## CELE_W02A11.1 (tRNA (adenine(58)-N(1))-methyltransferase catalytic subunit TRMT61A), Caenorhabditis elegans [G5EGR8]

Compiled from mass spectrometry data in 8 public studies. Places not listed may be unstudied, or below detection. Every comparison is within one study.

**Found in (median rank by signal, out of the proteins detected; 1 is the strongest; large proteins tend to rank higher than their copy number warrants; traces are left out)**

• young adult; no. 2100 of 4900 (1 study)
• whole animal; no. 3100 of 5500 (2 studies, 3000 to 3200)
• whole organism; no. 3200 of 5300 (1 study)
• whole body; no. 3200 of 5100 (4 studies, 3000 to 3400)